# Gallus gallus 26S proteasome non-ATPase regulatory subunit 2 (PSMD2) [E1BX02]

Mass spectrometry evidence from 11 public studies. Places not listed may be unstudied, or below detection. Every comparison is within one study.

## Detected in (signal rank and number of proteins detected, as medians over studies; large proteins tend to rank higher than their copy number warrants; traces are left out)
DT40 cells: #110 of 5100 (2 studies, 97 to 130)
bursa of Fabricius (Gallus gallus with Reticuloendotheliosis virus): #310 of 5600 (1 study)
embryonic fibroblasts: #220 of 2300 (1 study)
chondrogenic micromass culture: #370 of 5900 (1 study)
midbrain: #470 of 5800 (1 study)
brain: #560 of 6300 (1 study)
breast muscle: #290 of 1300 (1 study)
skeletal muscle: #310 of 1000 (1 study)
liver: #760 of 3300 (2 studies, 370 to 1200)

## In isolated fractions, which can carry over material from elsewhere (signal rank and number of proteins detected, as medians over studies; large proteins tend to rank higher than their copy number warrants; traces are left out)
pectoralis major muscle, sarcoplasmic reticulum: #270 of 1700 (1 study)
DT40 cells, chromatin: #690 of 4200 (1 study)